Chlorocebus sabaeus U2AF2 U2 snRNP auxiliary factor large subunit

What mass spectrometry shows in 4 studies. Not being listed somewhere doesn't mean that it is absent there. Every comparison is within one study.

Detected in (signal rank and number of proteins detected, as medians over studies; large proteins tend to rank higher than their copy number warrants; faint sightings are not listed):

- COS-7 cells  #220 of 7900 (1 study)
- Vero E6 cells  #950 of 5100 (2 studies, 840 to 1100)
- Vero E6 cells (Chlorocebus sabaeus with Severe acute respiratory syndrome coronavirus 2)  #910 of 4400 (3 studies, 510 to 1200)